# 18-(3-Ethyloxiran-2-yl)octadeca-4,7,10,13,16-pentaenoic acid

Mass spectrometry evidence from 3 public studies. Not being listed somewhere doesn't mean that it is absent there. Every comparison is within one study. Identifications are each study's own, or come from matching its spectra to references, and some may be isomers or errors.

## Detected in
- blood plasma (Homo sapiens): 2 studies
- liver (Mus musculus): 1 study

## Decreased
- liver of 16-week-old C3H mice | tx-j Atp7b mutant (Wilson disease model) vs C3H control | 2.8x (n=12)